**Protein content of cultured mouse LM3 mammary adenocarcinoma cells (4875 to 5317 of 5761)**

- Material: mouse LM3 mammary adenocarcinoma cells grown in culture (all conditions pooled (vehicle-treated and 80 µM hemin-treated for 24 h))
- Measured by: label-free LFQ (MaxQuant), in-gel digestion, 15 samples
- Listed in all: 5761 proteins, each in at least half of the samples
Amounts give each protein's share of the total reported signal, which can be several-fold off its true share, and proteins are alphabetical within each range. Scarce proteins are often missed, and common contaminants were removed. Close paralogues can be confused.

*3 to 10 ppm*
- Acyl-CoA-binding domain-containing protein 5 (Acbd5)
- Manganese-dependent ADP-ribose/CDP-alcohol diphosphatase (Adprm)
- Serine/threonine-protein phosphatase 6 regulatory ankyrin repeat subunit C (Ankrd52)
- Aldehyde oxidase 1 (Aox1)
- DCC-interacting protein 13-beta (Appl2)
- ADP-ribosylation factor GTPase-activating protein 3 (Arfgap3)
- Arf-GAP with SH3 domain, ANK repeat and PH domain-containing protein 1 (Asap1)
- Bcl2-associated agonist of cell death (Bad)
- BCLAF1 and THRAP3 family member 3 (Bclaf3)
- Coiled-coil domain-containing protein 50 (Ccdc50)
- Chromosome transmission fidelity protein 18 homolog (Chtf18)
- CTP synthase 2 (Ctps2)
- Dynactin subunit 6 (Dctn6)
- Probable ATP-dependent RNA helicase DDX59 (Ddx59)
- Deoxyguanosine kinase, mitochondrial (Dguok)
- Putative ATP-dependent RNA helicase DHX57 (Dhx57)
- EEF1A lysine methyltransferase 4 (Eef1akmt4/Eef1akmt4-Ece2)
- Elongator complex protein 6 (Elp6)
- Histone-lysine N-methyltransferase EZH2 (Ezh2)
- Fructose-1,6-bisphosphatase isozyme 2 (Fbp2)
- F-box/LRR-repeat protein 15 (Fbxl15)
- F-box only protein 3 (Fbxo3)
- Formin-binding protein 1 (Fnbp1)
- DNA replication complex GINS protein PSF2 (Gins2)
- Gap junction beta-3 protein (Gjb3)
- Golgi-associated PDZ and coiled-coil motif-containing protein (Gopc)
- Metabotropic glutamate receptor 1 (Grm1)
- Hypoxia-inducible factor 1-alpha inhibitor (Hif1an)
- T-lymphocyte surface antigen Ly-9 (Ly9)
- Mitogen-activated protein kinase kinase kinase 7 (Map3k7)
- Mediator of RNA polymerase II transcription subunit 31 (Med31)
- tRNA N(3)-cytidine methyltransferase METTL6 (Mettl6)
- MOB kinase activator 2 (Mob2)
- Mitochondrial fission regulator 1 (Mtfr1)
- Arylamine N-acetyltransferase 2 (Nat2)
- Glucocorticoid receptor (Nr3c1)
- Alpha-1-acid glycoprotein 1 (Orm1)
- Protein-arginine deiminase type-3 (Padi3)
- PALM2-AKAP2 fusion protein (Pakap)
- Protein mono-ADP-ribosyltransferase PARP12 (Parp12)
- Peroxisomal membrane protein 11B (Pex11b)
- Phosphatidylinositol 4-kinase beta (Pi4kb)
- E3 SUMO-protein ligase PIAS1 (Pias1)
- Phospholipase A1 member A (Pla1a)
- Tyrosine-protein phosphatase non-receptor type 9 (Ptpn9)
- R3H domain-containing protein 4 (R3hdm4)
- Serine/threonine-protein kinase RIO3 (Riok3)
- Retinitis pigmentosa 9 protein homolog (rp9)
- Serine hydrolase-like protein (Serhl)
- Solute carrier family 25 member 33 (Slc25a33/Slc25a36)
- Mitochondrial nicotinamide adenine dinucleotide transporter SLC25A51 (Slc25a51)
- Structural maintenance of chromosomes protein 5 (Smc5)
- Sorting nexin-16 (Snx16)
- SPARC (Sparc)
- Protein SPT2 homolog (Spty2d1)
- Protein SSXT (Ss18)
- TBC1 domain family member 8B (Tbc1d8b)
- Transmembrane protein 205 (Tmem205)
- TNF receptor-associated factor 2 (Traf2)
- Mitochondrial tRNA-specific 2-thiouridylase 1 (Trmu)
- Tetratricopeptide repeat protein 39B (Ttc39b)
- Gamma-taxilin (Txlng)
- Upstream-binding protein 1 (Ubp1)
- Ubiquitin carboxyl-terminal hydrolase 48 (Usp48)
- rRNA N(6)-adenosine-methyltransferase ZCCHC4 (Zcchc4)
- AN1-type zinc finger protein 6 (Zfand6)
- Zinc finger protein 819 (Zfp819)

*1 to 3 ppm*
- RIKEN cDNA 2700097O09 gene (2700097O09Rik)
- Phosphatidylserine lipase ABHD16A (Abhd16a)
- Abl interactor 2 (Abi2)
- Peroxisomal acyl-coenzyme A oxidase 3 (Acox3)
- A disintegrin and metalloproteinase with thrombospondin motifs 4 (Adamts4)
- Adenylate cyclase type 7 (Adcy7)
- Arf-GAP with GTPase, ANK repeat and PH domain-containing protein 1 (Agap1)
- 1-acyl-sn-glycerol-3-phosphate acyltransferase beta (Agpat2)
- Transcription factor Gibbin (Ahdc1)
- Ferroptosis suppressor protein 1 (Aifm2)
- A-kinase anchor protein 8-like (Akap8l)
- Dol-P-Man:Man(5)GlcNAc(2)-PP-Dol alpha-1,3-mannosyltransferase (Alg3)
- Alpha-1,2-mannosyltransferase ALG9 (Alg9)
- Alsin (Als2)
- Angiomotin-like protein 2 (Amotl2)
- Anaphase-promoting complex subunit 10 (Anapc10)
- tRNA endonuclease ANKZF1 (Ankzf1)
- Annexin A8 (Anxa8)
- AP-5 complex subunit beta-1 (Ap5b1)
- Apoptotic protease-activating factor 1 (Apaf1)
- Aprataxin and PNK-like factor (Aplf)
- ADP-ribosylation factor-related protein 1 (Arfrp1)
- Rho guanine nucleotide exchange factor 16 (Arhgef16)
- Rho guanine nucleotide exchange factor 17 (Arhgef17)
- AT-rich interactive domain-containing protein 1B (Arid1b)
- AT-rich interactive domain-containing protein 2 (Arid2)
- LisH domain-containing protein ARMC9 (Armc9)
- Arrestin domain-containing protein 1 (Arrdc1)
- Arf-GAP with SH3 domain, ANK repeat and PH domain-containing protein 2 (Asap2)
- Ankyrin repeat and SOCS box protein 6 (Asb6)
- Cyclic AMP-dependent transcription factor ATF-7 (Atf7)
- Activating transcription factor 7-interacting protein 1 (Atf7ip)
- Atrophin-1 (Atn1)
- Phospholipid-transporting ATPase IF (Atp11b)
- Phospholipid-transporting ATPase 11C (Atp11c)
- Mitochondrial inner membrane protease ATP23 homolog (Atp23)
- Calcium-transporting ATPase type 2C member 2 (Atp2c2)
- Probable phospholipid-transporting ATPase IIA (Atp9a)
- Expressed sequence AU018091 (AU018091)
- Galactosylgalactosylxylosylprotein 3-beta-glucuronosyltransferase 3 (B3gat3)
- Beta-1,4 N-acetylgalactosaminyltransferase 1 (B4galnt1)
- Beta-1,4-glucuronyltransferase 1 (B4gat1)
- B-cell CLL/lymphoma 7 protein family member B (Bcl7b)
- Bromodomain-containing protein 8 (Brd8)
- Breast cancer metastasis-suppressor 1-like protein (Brms1l)
- Bromodomain and WD repeat-containing protein 3 (Brwd3)
- Biotinidase (Btd)
- Guanine nucleotide exchange factor C9orf72 homolog (C9orf72)
- Carbonic anhydrase 2 (Ca2)
- Calcium-binding and coiled-coil domain-containing protein 1 (Calcoco1)
- Caspase-9 (Casp9)
- Coiled-coil domain-containing protein 117 (Ccdc117)
- Cyclin-A2 (Ccna2)
- Cyclin-T2 (Ccnt2)
- Cyclin-Y (Ccny)
- Cell division cycle-associated protein 3 (Cdca3)
- Cell division cycle-associated 7-like protein (Cdca7l)
- Cyclin-dependent kinase 19 (Cdk19/Cdk8)
- Threonylcarbamoyladenosine tRNA methylthiotransferase (Cdkal1)
- Centromere protein C (Cenpc)
- Chromodomain helicase DNA binding protein 3 (Chd3)
- Chromodomain-helicase-DNA-binding protein 8 (Chd8)
- Charged multivesicular body protein 4c (Chmp4c)
- Cytosolic iron-sulfur assembly component 3 (Ciao3)
- Calmin (Clmn)
- Nuclear envelope phosphatase-regulatory subunit 1 (Cnep1r1)
- Protein cordon-bleu (Cobl)
- COMM domain-containing protein 6 (Commd6)
- Cartilage oligomeric matrix protein (Comp/Thbs4)
- Ubiquinone biosynthesis O-methyltransferase, mitochondrial (Coq3)
- Cytoplasmic polyadenylation element-binding protein 4 (Cpeb4)
- Complement component receptor 1-like protein (Cr1l)
- Protein cereblon (Crbn)
- Histone lysine acetyltransferase CREBBP (Crebbp)
- CREB-regulated transcription coactivator 1 (Crtc1)
- Cleavage stimulation factor subunit 2 tau variant (Cstf2t)
- CBP80/20-dependent translation initiation factor (Ctif)
- DALR anticodon-binding domain-containing protein 3 (Dalrd3)
- DDB1- and CUL4-associated factor 1 (Dcaf1)
- Peroxisomal 2,4-dienoyl-CoA reductase [(3E)-enoyl-CoA-producing] (Decr2)
- Probable ATP-dependent RNA helicase DHX40 (Dhx40)
- Disco-interacting protein 2 homolog A (Dip2a)
- DnaJ homolog subfamily B member 2 (Dnajb2)
- DnaJ homolog subfamily C member 24 (Dnajc24)
- Dynamin-1 (Dnm1)
- Dynamin-binding protein (Dnmbp)
- DNA (cytosine-5)-methyltransferase 3A (Dnmt3a)
- Dedicator of cytokinesis protein 9 (Dock9)
- Dysbindin (Dtnbp1)
- Dual specificity protein phosphatase 14 (Dusp14)
- Eukaryotic elongation factor 2 kinase (Eef2k)
- EF-hand calcium-binding domain-containing protein 7 (Efcab7)
- ER membrane protein complex subunit 6 (Emc6)
- Gamma-enolase (Eno2)
- Endoplasmic reticulum lectin 1 (Erlec1)
- Separin (Espl1)
- Epithelial splicing regulatory protein 2 (Esrp2)
- Splicing factor ESS-2 homolog (Ess2)
- Envoplakin (Evpl)
- Constitutive coactivator of peroxisome proliferator-activated receptor gamma (Fam120b)
- F-BAR and double SH3 domains protein 1 (Fchsd1)
- Ferredoxin-2, mitochondrial (Fdx2)
- Protein fem-1 homolog B (Fem1b)
- Acidic fibroblast growth factor intracellular-binding protein (Fibp)
- Polyphosphoinositide phosphatase (Fig4)
- Formin-1 (Fmn1)
- Formin-like protein 2 (Fmnl2/Fmnl3)
- Tissue alpha-L-fucosidase (Fuca1)
- Plasma alpha-L-fucosidase (Fuca2)
- Friend virus susceptibility protein 1 (Fv1)
- FYVE and coiled-coil domain-containing protein 1 (Fyco1)
- Gigaxonin (Gan)
- Glutamyl-tRNA(Gln) amidotransferase subunit C, mitochondrial (Gatc)
- Guided entry of tail-anchored proteins factor 1 (Get1)
- FAD-linked sulfhydryl oxidase ALR (Gfer)
- Gamma-glutamyl hydrolase (Ggh)
- GH3 domain-containing protein (Ghdc)
- GRB10-interacting GYF protein 1 (Gigyf1)
- DNA replication complex GINS protein PSF1 (Gins1)
- Glutaredoxin-2, mitochondrial (Glrx2)
- Glycosyltransferase 8 domain-containing protein 1 (Glt8d1)
- Golgin subfamily A member 1 (Golga1)
- Glycerol-3-phosphate acyltransferase 1, mitochondrial (Gpam)
- Glycerol-3-phosphate acyltransferase 4 (Gpat4)
- G patch domain-containing protein 11 (Gpatch11)
- Golgi pH regulator (Gpr89)
- G protein pathway suppressor 2 (Gps2)
- GRAM domain-containing protein 4 (Gramd4)
- G protein-coupled receptor kinase 6 (Grk6)
- Transcription initiation factor IIA subunit 1 (Gtf2a1)
- General transcription factor IIH subunit 1 (Gtf2h1)
- H-2 class I histocompatibility antigen, D-37 alpha chain (H2-T23)
- HAUS augmin-like complex subunit 2 (Haus2)
- HAUS augmin-like complex subunit 3 (Haus3)
- HAUS augmin-like complex subunit 8 (Haus8)
- Histone deacetylase 7 (Hdac7)
- 3'-5' exoribonuclease HELZ2 (Helz2)
- HECT-type E3 ubiquitin transferase (Herc1)
- Heparan-alpha-glucosaminide N-acetyltransferase (Hgsnat)
- GTPase HRas (Hras)
- 3 beta-hydroxysteroid dehydrogenase type 7 (Hsd3b7)
- Heat shock factor protein 1 (Hsf1)
- Hyccin (Hycc1)
- Iron-sulfur cluster assembly factor IBA57, mitochondrial (Iba57)
- Interferon-induced transmembrane protein 2 (Ifitm2)
- Interferon alpha/beta receptor 2 (Ifnar2)
- Intraflagellar transport protein 122 homolog (Ift122)
- Intraflagellar transport protein 57 homolog (Ift57)
- Interleukin-6 receptor subunit beta (Il6st)
- Chromatin-remodeling ATPase INO80 (Ino80)
- Interferon regulatory factor 6 (Irf6)
- Inositol 1,4,5-trisphosphate receptor-interacting protein (Itprip)
- Inositol 1,4,5-trisphosphate receptor-interacting protein-like 1 (Itpripl1)
- Protein Jade-3 (Jade3)
- Katanin p80 WD40 repeat-containing subunit B1 (Katnb1)
- Kelch repeat and BTB domain-containing protein 2 (Kbtbd2)
- Keratinocyte-associated transmembrane protein 2 (Kct2)
- Lysine-specific demethylase 3A (Kdm3a)
- Lysine-specific demethylase 5B (Kdm5b)
- Kinesin-like protein KIF14 (Kif14)
- Kinesin-like protein KIF1B (Kif1b)
- Kinesin-like protein KIF20A (Kif20a)
- Kinesin light chain 4 (Klc4)
- Kinase suppressor of Ras 1 (Ksr1)
- Lysosomal-associated transmembrane protein 4A (Laptm4a)
- Leukocyte receptor cluster member 8 homolog (Leng8)
- Hormone-sensitive lipase (Lipe)
- Lipase maturation factor 1 (Lmf1)
- Lysyl oxidase homolog 4 (Loxl4)
- Phosphatidate phosphatase LPIN3 (Lpin3)
- Leucine-rich repeat and calponin homology domain-containing protein 1 (Lrch1)
- E3 ubiquitin-protein ligase LRSAM1 (Lrsam1)
- Mucosa-associated lymphoid tissue lymphoma translocation protein 1 homolog (Malt1)
- Mannosyl-oligosaccharide 1,2-alpha-mannosidase IB (Man1a2)
- Beta-mannosidase (Manba)
- Mitogen-activated protein kinase kinase kinase kinase 3 (Map4k3)
- MAP kinase-activated protein kinase 3 (Mapkapk3)
- Protein max (Max)
- Methylmalonyl-CoA epimerase, mitochondrial (Mcee)
- Microspherule protein 1 (Mcrs1)
- MTOR-associated protein MEAK7 (Meak7)
- Mediator of RNA polymerase II transcription subunit 12 (Med12)
- Mediator of RNA polymerase II transcription subunit 30 (Med30)
- Mediator of RNA polymerase II transcription subunit 4 (Med4)
- Maternal embryonic leucine zipper kinase (Melk)
- Methyltransferase like 27 (Mettl27)
- Lysosomal dipeptide transporter MFSD1 (Mfsd1)
- Major facilitator superfamily domain-containing protein 6 (Mfsd6)
- Alpha-1,6-mannosyl-glycoprotein 2-beta-N-acetylglucosaminyltransferase (Mgat2)
- E3 ubiquitin-protein ligase MIB1 (Mib1)
- Mid1-interacting protein 1 (Mid1ip1)
- Mitotic deacetylase associated SANT domain protein (Mideas)
- GATOR2 complex protein MIOS (Mios)
- E3 ubiquitin-protein ligase makorin-2 (Mkrn2)
- Malonyl-CoA decarboxylase, mitochondrial (Mlycd)
- Molybdenum cofactor biosynthesis protein 1 (Mocs1)
- Mitochondrial pyruvate carrier 1 (Mpc1)
- M-phase phosphoprotein 8 (Mphosph8)
- Large ribosomal subunit protein bL32m (Mrpl32)
- DNA mismatch repair protein Msh3 (Msh3)
- NADH-ubiquinone oxidoreductase chain 2 (mt-Nd2)
- Methenyltetrahydrofolate synthase domain-containing protein (Mthfsd)
- Translation initiation factor IF-3, mitochondrial (Mtif3)
- Myotubularin (Mtm1)
- Phosphatidylinositol-3,5-bisphosphate 3-phosphatase MTMR14 (Mtmr14)
- 5-taurinomethyluridine-[tRNA] synthase subunit MTO1, mitochondrial (Mto1)
- Mitochondrial translation release factor in rescue (Mtrfr)
- NAD kinase (Nadk)
- N-acetylglucosamine-1-phosphodiester alpha-N-acetylglucosaminidase (Nagpa)
- Ncbp2 antisense 2 (head to head) (Ncbp2as2)
- Neurochondrin (Ncdn)
- Nuclear receptor coactivator 1 (Ncoa1)
- Nuclear receptor corepressor 2 (Ncor2)
- Nuclear distribution protein nudE homolog 1 (Nde1/Ndel1)
- NADPH-dependent diflavin oxidoreductase 1 (Ndor1)
- NADH dehydrogenase [ubiquinone] 1 alpha subcomplex assembly factor 3 (Ndufaf3)
- Nectin-1 (Nectin1)
- Nuclear factor interleukin-3-regulated protein (Nfil3)
- Nuclear factor 1 X-type (Nfix)
- Peptide-N(4)-(N-acetyl-beta-glucosaminyl)asparagine amidase (Ngly1)
- NF-kappa-B inhibitor-interacting Ras-like protein 2 (Nkiras2)
- Nuclear receptor-binding factor 2 (Nrbf2)
- Non-structural maintenance of chromosomes element 1 homolog (Nsmce1)
- E3 SUMO-protein ligase NSE2 (Nsmce2)
- Non-structural maintenance of chromosomes element 3 homolog (Nsmce3)
- Non-structural maintenance of chromosomes element 4 (Nsmce4a)
- Mitochondrial coenzyme A diphosphatase NUDT8 (Nudt8)
- Numb-like protein (Numbl)
- Nucleoporin NUP42 (Nup42)
- ADP-ribose glycohydrolase OARD1 (Oard1)
- 2'-5'-oligoadenylate synthase 3 (Oas3)
- 2-oxoglutarate and iron-dependent oxygenase domain-containing protein 3 (Ogfod3)
- Origin recognition complex subunit 5 (Orc5)
- Proton-activated chloride channel (Pacc1)
- PAN2-PAN3 deadenylation complex catalytic subunit Pan2 (Pan2)
- Pannexin-1 (Panx1)
- Poly [ADP-ribose] polymerase 2 (Parp2)
- Probable proline--tRNA ligase, mitochondrial (Pars2)
- Poly(rC)-binding protein 4 (Pcbp4)
- Pre-mRNA cleavage complex 2 protein Pcf11 (Pcf11)
- Polycomb group RING finger protein 2 (Pcgf2)
- mRNA (2'-O-methyladenosine-N(6)-)-methyltransferase (Pcif1)
- Protein-L-isoaspartate O-methyltransferase domain-containing protein 2 (Pcmtd2)
- Peroxisomal membrane protein PEX16 (Pex16)
- Peroxisome assembly protein 26 (Pex26)
- Phagosome assembly factor 1 (Phaf1)
- Pleckstrin homology-like domain family B member 1 (Phldb1)
- GPI-anchor transamidase component PIGU (Pigu)
- Phosphatidylinositol 3-kinase catalytic subunit type 3 (Pik3c3)
- Phosphatidylinositol 3-kinase regulatory subunit beta (Pik3r2)
- Polycystin-2 (Pkd2)
- Cytosolic phospholipase A2 (Pla2g4a)
- Plexin-A1 (Plxna1)
- PMS1 homolog 1, mismatch repair system component (Pms1)
- DNA polymerase delta subunit 3 (Pold3)
- DNA-directed RNA polymerases I and III subunit RPAC2 (Polr1d)
- DNA-directed RNA polymerase III subunit RPC8 (Polr3h)
- Serine/threonine-protein phosphatase 2A 56 kDa regulatory subunit beta isoform (Ppp2r5b)
- Prolyl endopeptidase-like (Prepl)
- Serine/threonine-protein kinase D2 (Prkd2)
- Serine/threonine-protein kinase D3 (Prkd3)
- Protein arginine N-methyltransferase 6 (Prmt6)
- Proline and serine-rich protein 2 (Proser2)
- Pre-mRNA-splicing factor 18 (Prpf18)
- Phosphatidylserine synthase 2 (Ptdss2)
- Receptor-type tyrosine-protein phosphatase alpha (Ptpra)
- Receptor-type tyrosine-protein phosphatase eta (Ptprj)
- Splicing factor C9orf78 homolog (Q3TQI7)
- UPF0235 protein C15orf40 homolog (Q9CRC3)
- UPF0449 protein C19orf25 homolog (Q9D7E4)
- Ras-related protein Rab-28 (Rab28)
- Ras-related protein Rab-4B (Rab4b)
- Ras-related protein Rap-2c (Rap2c)
- Ribokinase (Rbks)
- Retinoblastoma-like protein 1 (Rbl1)
- Putative RNA-binding protein 15B (Rbm15b)
- Rho-related GTP-binding protein RhoD (Rhod)
- Rhophilin-2 (Rhpn2)
- Regulator of microtubule dynamics protein 1 (Rmdn1)
- Rho-related GTP-binding protein RhoE (Rnd3)
- Tyrosine-protein kinase transmembrane receptor ROR2 (Ror2)
- Putative RNA polymerase II subunit B1 CTD phosphatase Rpap2 (Rpap2)
- Protein fantom (Rpgrip1l)
- Ribosomal protein S6 kinase beta-2 (Rps6kb2)
- Mitochondrial mRNA pseudouridine synthase Rpusd3 (Rpusd3)
- RUN and FYVE domain-containing protein 2 (Rufy2)
- RUS family member 1 (Rusf1)
- RING1 and YY1-binding protein (Rybp)
- Specifically androgen-regulated gene protein (Sarg)
- Syndecan-4 (Sdc4)
- Succinate dehydrogenase [ubiquinone] cytochrome b small subunit, mitochondrial (Sdhd)
- Thioredoxin reductase-like selenoprotein T (Selenot)
- Sentrin-specific protease 3 (Senp3)
- Sentrin-specific protease 8 (Senp8)
- N-lysine methyltransferase SETD6 (Setd6)
- Histone-lysine N-methyltransferase SETDB1 (Setdb1)
- SAGA-associated factor 29 (Sgf29)
- Heparan N-sulfatase (Sgsh)
- SH3 domain-containing protein 19 (Sh3d19)
- SHC SH2 domain-binding protein 1 (Shcbp1)
- Paired amphipathic helix protein Sin3b (Sin3b)
- Natural resistance-associated macrophage protein 2 (Slc11a2)
- Solute carrier family 25 member 48 (Slc25a48)
- Solute carrier family 35 member E1 (Slc35e1)
- Solute carrier family 38 member 10 (Slc38a10)
- Solute carrier family 4 member 11 (Slc4a11)
- Mothers against decapentaplegic homolog 3 (Smad3)
- Mothers against decapentaplegic homolog 5 (Smad5)
- Sphingomyelin phosphodiesterase 2 (Smpd2)
- SNARE-associated protein Snapin (Snapin)
- Sorting nexin-33 (Snx33)
- Sterol O-acyltransferase 1 (Soat1)
- Single-stranded DNA-binding protein 3 (Ssbp3/Ssbp2)
- StAR-related lipid transfer protein 3 (Stard3)
- Signal transducer and activator of transcription 2 (Stat2)
- Serine/threonine-protein kinase 16 (Stk16)
- Transcription initiation factor TFIID subunit 10 (Taf10)
- Antigen peptide transporter 1 (Tap1)
- Putative deoxyribonuclease TATDN3 (Tatdn3)
- TBC1 domain family member 13 (Tbc1d13)
- T-complex protein 11-like protein 2 (Tcp11l2)
- Tudor domain-containing protein 3 (Tdrd3)
- CST complex subunit TEN1 (Ten1)
- Transcription factor AP-2-delta (Tfap2d)
- THAP domain-containing protein 11 (Thap11)
- Tubulointerstitial nephritis antigen-like (Tinagl1)
- Thymidine kinase, cytosolic (Tk1)
- Transmembrane emp24 domain-containing protein 3 (Tmed3)
- Transmembrane protein 102 (Tmem102)
- Transmembrane protein 106B (Tmem106b)
- Transmembrane protein 59 (Tmem59)
- Transmembrane and ubiquitin-like domain-containing protein 1 (Tmub1)
- Trinucleotide repeat-containing gene 6B protein (Tnrc6b)
- Trinucleotide repeat-containing gene 6C protein (Tnrc6c)
- Trophoblast glycoprotein (Tpbg)
- Trafficking protein particle complex subunit 13 (Trappc13)
- Trafficking protein particle complex subunit 2 (Trappc2)
- Transcription intermediary factor 1-alpha (Trim24)
- Tripartite motif-containing protein 3 (Trim3)
- tRNA dimethylallyltransferase (Trit1)
- tRNA-splicing endonuclease subunit Sen2 (Tsen2)
- U5 small nuclear ribonucleoprotein TSSC4 (Tssc4)
- Tetratricopeptide repeat protein 23-like (Ttc23l)
- Tetratricopeptide repeat protein 7A (Ttc7a)
- TELO2-interacting protein 1 homolog (Tti1)
- Thioredoxin domain-containing protein 15 (Txndc15)
- Uridine-cytidine kinase 1 (Uck1)
- Ufm1-specific protease 1 (Ufsp1)
- Serine/threonine-protein kinase ULK3 (Ulk3)
- Ubiquinol-cytochrome c reductase complex assembly factor 5 (Uqcc5)
- Ubiquitin carboxyl-terminal hydrolase 16 (Usp16)
- Ubiquitin carboxyl-terminal hydrolase 40 (Usp40)
- Ubiquitin carboxyl-terminal hydrolase 46 (Usp46/Usp12)
- Vascular endothelial zinc finger 1 (Vezf1)
- Vezatin (Vezt)
- WD repeat-containing protein 13 (Wdr13)
- WD repeat-containing protein 44 (Wdr44)
- NEDD4-like E3 ubiquitin-protein ligase WWP2 (Wwp2)
- WW domain-containing transcription regulator protein 1 (Wwtr1)
- E3 ubiquitin-protein ligase XIAP (Xiap)
- Xyloside xylosyltransferase 1 (Xxylt1)
- Carbohydrate deacetylase (Ydjc)
- Splicing factor YJU2 (Yju2)
- 3'-5' RNA helicase YTHDC2 (Ythdc2)
- Zinc finger BED domain-containing protein 6 (Zbed6)
- Zinc finger and BTB domain-containing protein 7A (Zbtb7a)
- Zinc finger CCCH domain-containing protein 13 (Zc3h13)
- Zinc finger CCHC domain-containing protein 10 (Zcchc10)
- Zinc finger CCHC-type and RNA-binding motif-containing protein 1 (Zcrb1)
- Palmitoyltransferase ZDHHC3 (Zdhhc3)
- Zinc finger protein 185 (Zfp185)
- Zinc finger protein 871 (Zfp871)
- Zinc finger X-chromosomal protein (Zfx)
- Zinc finger FYVE domain-containing protein 26 (Zfyve26)
- Zinc finger protein 431 (Znf431)
- Zinc finger protein 511 (Znf511)